**Golgi-targeted TurboID labelling versus no-ligase background in Drosophila larval fat body at the start of wing disc repair**

The Golgi enzyme Mgat2, which adds N-acetylglucosamine during complex N-glycan synthesis, was fused to the biotin ligase TurboID and expressed in the larval fat body. Biotin-fed larvae with genetically ablated wing imaginal discs were sampled at the start of repair (0 h). NeutrAvidin pull-downs from their fat bodies were compared with pull-downs from lacZ-expressing larvae, which carry no ligase.

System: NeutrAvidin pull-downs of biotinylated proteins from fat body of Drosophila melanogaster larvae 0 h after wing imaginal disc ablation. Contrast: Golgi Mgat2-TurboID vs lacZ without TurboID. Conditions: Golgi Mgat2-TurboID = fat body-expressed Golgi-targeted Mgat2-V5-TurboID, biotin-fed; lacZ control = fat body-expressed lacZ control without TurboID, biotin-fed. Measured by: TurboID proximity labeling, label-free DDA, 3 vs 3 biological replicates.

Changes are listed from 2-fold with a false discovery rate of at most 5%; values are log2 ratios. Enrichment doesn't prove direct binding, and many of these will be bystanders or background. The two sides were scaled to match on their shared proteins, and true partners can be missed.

Of 844 proteins tested, 139 were enriched.

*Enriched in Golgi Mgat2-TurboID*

| gene name | name | log2 fold change | replicates agreeing | q |
| --- | --- | --- | --- | --- |
| CG9911 | CG9911, isoform A | +10.6 | 3/3 | 6e-05 |
| P58IPK | LD25575p | +10.2 | 3/3 | 2e-05 |
| EG:25E8.1 | CG2918, isoform A | +10.2 | 3/3 | 3e-06 |
| Sep15 | Selenoprotein F | +9.2 | 3/3 | 2e-05 |
| Dmel\CG8507 | LD29322p | +8.9 | 3/3 | 9e-06 |
| ergic53 | Ergic53, isoform A | +8.9 | 3/3 | 0.0008 |
| Glg1 | Golgi complex-localized glycoprotein 1, isoform B | +8.6 | 3/3 | 0.0006 |
| CG12213 | Uncharacterized protein, isoform C | +8.5 | 3/3 | 1e-05 |
| Pdi | Protein disulfide-isomerase | +8.4 | 3/3 | 7e-06 |
| ERp60 | Protein disulfide-isomerase | +8.4 | 3/3 | 3e-06 |
| boca | LDLR chaperone boca | +8.1 | 3/3 | 7e-06 |
| Dmel\CG1371 | Nodal modulator 3 | +8.0 | 3/3 | 2e-05 |
| Pal1 | peptidylamidoglycolate lyase | +8.0 | 3/3 | 1e-05 |
| prtp | Thioredoxin domain-containing protein 5 homolog | +7.9 | 3/3 | 7e-05 |
| Dmel\CG16713 | RH15675p | +7.8 | 3/3 | 2e-05 |
| Fer2LCH | Ferritin | +7.7 | 3/3 | 3e-06 |
| Uggt | UDP-glucose:glycoprotein glucosyltransferase | +7.7 | 3/3 | 7e-06 |
| CG17271 | Uncharacterized protein, isoform A | +7.7 | 3/3 | 5e-05 |
| Fkbp14 | Peptidylprolyl isomerase | +7.5 | 3/3 | 3e-06 |
| Hrd3 | Hrd3, isoform A | +7.4 | 3/3 | 2e-05 |
| Hmu | Adipocyte plasma membrane-associated protein Hemomucin | +7.4 | 3/3 | 3e-06 |
| Tango1 | Transport and Golgi organization protein 1 | +7.3 | 3/3 | 2e-05 |
| NTPase | NTPase, isoform F | +7.1 | 3/3 | 0.0002 |
| Dmel\CG6766 | Endoplasmic reticulum lectin 1 | +7.0 | 3/3 | 2e-05 |
| CaBP1 | Protein disulfide-isomerase A6 homolog | +6.9 | 3/3 | 0.0001 |
| Fer1HCH | Ferritin heavy chain | +6.8 | 3/3 | 0.0001 |
| Spp | SD07518p | +6.7 | 3/3 | 3e-06 |
| Dmel\CG7011 | Endoplasmic reticulum-Golgi intermediate compartment protein 3 | +6.7 | 3/3 | 2e-05 |
| Jheh2 | Epoxide hydrolase | +6.3 | 3/3 | 2e-05 |
| FucT6 | Alpha-(1,6)-fucosyltransferase | +6.2 | 3/3 | 7e-06 |
| Calr | Calreticulin, isoform B | +6.2 | 3/3 | 2e-05 |
| Dmel\CG2233 | GH20802p | +6.2 | 3/3 | 0.0008 |
| Alg12 | Dol-P-Man:Man(7)GlcNAc(2)-PP-Dol alpha-1,6-mannosyltransferase | +6.0 | 3/3 | 0.001 |
| Sil1 | Nucleotide exchange factor Sil1 | +5.9 | 3/3 | 5e-05 |
| Dmel\CG9257 | Malectin domain-containing protein | +5.9 | 3/3 | 0.0005 |
| Obp99b | GEO09079p1 | +5.9 | 3/3 | 0.0002 |
| Creld | RE58433p | +5.8 | 3/3 | 7e-05 |
| Prx4 | thioredoxin-dependent peroxiredoxin | +5.6 | 3/3 | 2e-05 |
| lig | Lingerer, isoform E | +5.5 | 3/3 | 0.003 |
| Slmap | Sarcolemmal membrane-associated protein | +5.4 | 3/3 | 0.0005 |
| Lpin | Lipin isoform K | +5.1 | 3/3 | 0.0002 |
| Gp93 | Glycoprotein 93 | +5.0 | 3/3 | 3e-06 |
| nudC | Nuclear migration protein nudC | +4.8 | 3/3 | 0.0006 |
| Obp99c | GEO07291p1 | +4.7 | 3/3 | 0.0009 |
| CG4972-RA | Nicalin | +4.7 | 3/3 | 2e-05 |
| l(1)G0320 | Translocon-associated protein subunit alpha | +4.7 | 3/3 | 2e-05 |
| Hsc70-3 | Heat shock 70-kDa protein cognate 3, isoform E | +4.6 | 3/3 | 7e-06 |
| LRP1 | LDL receptor protein 1, isoform F | +4.6 | 3/3 | 0.0001 |
| Gp210 | Nuclear pore membrane glycoprotein 210 | +4.4 | 3/3 | 0.01 |
| CG30091 | Peptidase S1 domain-containing protein | +4.4 | 3/3 | 0.0005 |
| Lsp1alpha | Larval serum protein 1 alpha chain | +4.3 | 3/3 | 0.0002 |
| CCT8 | T-complex protein 1 subunit theta | +4.2 | 3/3 | 0.0002 |
| NUCB1 | Nucleobindin 1 | +4.1 | 3/3 | 0.01 |
| cPges | Cytosolic Prostaglandin E synthase | +4.0 | 3/3 | 0.004 |
| alpha-Man-Ib | alpha-1,2-Mannosidase | +3.9 | 3/3 | 0.0009 |
| TER94 | Transitional endoplasmic reticulum ATPase TER94 | +3.9 | 3/3 | 0.05 |
| Dmel\CG17593 | PAT complex subunit CCDC47 | +3.7 | 3/3 | 0.002 |
| CG3887 | CG3887, isoform B | +3.7 | 3/3 | 0.009 |
| Edc3 | Enhancer of mRNA-decapping protein 3 | +3.6 | 3/3 | 0.01 |
| Dmel\CG3226 | Calcyclin-binding protein | +3.5 | 3/3 | 0.002 |
| Msr-110 | Msr-110, isoform C | +3.5 | 3/3 | 0.0009 |
| Nmt | Glycylpeptide N-tetradecanoyltransferase | +3.4 | 3/3 | 0.004 |
| if | Integrin alpha-PS2 | +3.4 | 3/3 | 0.005 |
| CG3702 | CG3702, isoform A | +3.4 | 3/3 | 0.001 |
| Ero1L | Ero1-like protein | +3.3 | 3/3 | 0.001 |
| Chd64 | Transgelin | +3.2 | 3/3 | 0.01 |
| PH4alphaEFB | Prolyl 4-hydroxylase alpha-related protein PH4[alpha]EFB | +3.2 | 3/3 | 0.001 |
| Cnx99A | Calnexin 99A, isoform A | +3.2 | 3/3 | 0.001 |
| cora | Protein 4.1 homolog | +3.1 | 3/3 | 0.02 |
| SrpRbeta | Signal recognition particle receptor subunit beta | +3.1 | 3/3 | 0.004 |
| Edem2 | alpha-1,2-Mannosidase | +3.0 | 3/3 | 0.001 |
| apolpp | Apolipophorins | +2.9 | 3/3 | 9e-05 |
| Cdlc2 | Dynein light chain 2, cytoplasmic | +2.9 | 3/3 | 0.004 |
| Torsin | Torsin-like protein | +2.8 | 3/3 | 0.0005 |
| PAPLA1 | LD21067p | +2.8 | 3/3 | 0.04 |
| Lsp1beta | Larval serum protein 1 beta, isoform B | +2.7 | 3/3 | 0.0001 |
| Hsc70Cb | Hsc70Cb, isoform A | +2.7 | 3/3 | 0.003 |
| Dmel\CG6067 | Peptidase S1 domain-containing protein | +2.7 | 3/3 | 0.006 |
| BEST:LD29996 | GH21273p | +2.5 | 3/3 | 0.009 |
| GCS2alpha | Glucosidase II subunit alpha | +2.4 | 3/3 | 0.002 |
| regucalcin | Regucalcin, isoform D | +2.3 | 3/3 | 0.007 |
| eRF3 | Ef1alpha-like factor, isoform A | +2.3 | 3/3 | 0.001 |
| cathD | Cathepsin D | +2.3 | 3/3 | 0.0008 |
| G6pd | Glucose-6-phosphate 1-dehydrogenase | +2.2 | 3/3 | 0.003 |
| pdgy | Luciferin 4-monooxygenase | +2.2 | 3/3 | 0.01 |
| Lsp1gamma | Larval serum protein 1 gamma chain | +2.1 | 3/3 | 0.001 |
| Lsp2 | Larval serum protein 2, isoform B | +2.1 | 3/3 | 0.004 |
| Fbp1 | Fat-body protein 1 | +2.0 | 3/3 | 0.02 |
| Clbn | Ribosome quality control complex subunit NEMF homolog | +2.0 | 3/3 | 0.002 |
| CG9512 | CG9512, isoform A | +2.0 | 3/3 | 0.01 |
| EP(3)3622 | LD45603p | +1.9 | 3/3 | 0.005 |
| CG2691 | CG2691, isoform B | +1.8 | 3/3 | 0.03 |
| Nup50 | Nuclear pore complex protein Nup50 | +1.8 | 3/3 | 0.009 |
| Trabd | RE12073p | +1.7 | 3/3 | 0.03 |
| Prx2 | Peroxiredoxin 2 | +1.6 | 3/3 | 0.04 |
| Gyf | GIGYF family protein Gyf | +1.5 | 3/3 | 0.004 |
| CG8034 | CG8034, isoform A | +1.5 | 3/3 | 0.02 |
| Tmem214 | AT01533p | +1.4 | 3/3 | 0.003 |
| Stt3B | Oligosaccharyl transferase 3 | +1.4 | 3/3 | 0.002 |
| Tom70 | FI03495p | +1.4 | 3/3 | 0.03 |
| Etf-QO | Electron transfer flavoprotein-ubiquinone oxidoreductase, isoform A | +1.3 | 3/3 | 0.02 |
| Sec63 | RE14391p | +1.3 | 3/3 | 0.01 |
| Vap33 | LD30122p | +1.2 | 3/3 | 0.03 |
| Ald | Fructose-bisphosphate aldolase | +1.1 | 3/3 | 0.04 |
| Hsp83 | Heat shock protein 83 | +1.0 | 3/3 | 0.006 |
| CCT2 | T-complex protein 1 subunit beta | +1.0 | 3/3 | 0.04 |

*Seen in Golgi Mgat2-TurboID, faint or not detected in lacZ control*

| gene | description | replicates detected |
| --- | --- | --- |
| CG42336 | Uncharacterized protein, isoform E | 3/3 |
| anon-WO0118547.323 | Canopy b | 3/3 |
| GlcAT-I | Galactosylgalactosylxylosylprotein 3-beta-glucuronosyltransferase I | 3/3 |
| MSBP | LD12946p | 3/3 |
| CG42354 | Uncharacterized protein, isoform F | 3/3 |
| Tep2 | CD109 antigen | 3/3 |
| CG17465 | LD18032p | 3/3 |
| Dmel\CG18563 | LP21446p | 3/3 |
| wdp | Protein windpipe | 3/3 |
| Manf | Mesencephalic astrocyte-derived neurotrophic factor homolog | 3/3 |
| SCAP | SREBP cleavage activating protein | 3/3 |
| Sdc | Syndecan | 3/3 |
| mys | Integrin beta | 3/3 |
| Lamp1 | Lysosome-associated membrane glycoprotein 5 | 3/3 |
| Gp150 | Gp150, isoform D | 3/3 |
| CD98hc | CD98 heavy chain, isoform D | 3/3 |
| CG7556 | CG7556, isoform A | 3/3 |
| CG9691 | CG9691, isoform A | 3/3 |
| PlexA | Plexin A, isoform A | 3/3 |
| PEK | Eukaryotic translation initiation factor 2-alpha kinase | 3/3 |
| Lamtor3 | Ragulator complex protein LAMTOR3 homolog | 3/3 |
| Idgf6 | Imaginal disk growth factor 6 | 3/3 |
| Pgant7 | N-acetylgalactosaminyltransferase 7 | 3/3 |
| Dmtn | Dementin, isoform H | 3/3 |
| Irc | GH11385p | 3/3 |
| Droj2 | DnaJ-like-2, isoform A | 3/3 |
| DCP1 | Decapping protein 1, isoform A | 3/3 |
| v | Tryptophan 2,3-dioxygenase | 3/3 |
| ArfGAP1 | ADP-ribosylation factor GTPase activating protein 1, isoform A | 3/3 |
| GCS1 | Glucosidase 1, isoform B | 3/3 |
| Veneno | Veneno | 3/3 |
| Seipin | Seipin | 3/3 |
| Dh44-R2 | Diuretic hormone 44 receptor 2, isoform B | 3/3 |

Besides ER and Golgi resident proteins, the enriched set includes cargo that the fat body secretes into the hemolymph. Examples are larval serum proteins Lsp1alpha and Lsp2, both ferritin subunits, the thioester protein Tep2 and the amidating enzyme Pal1.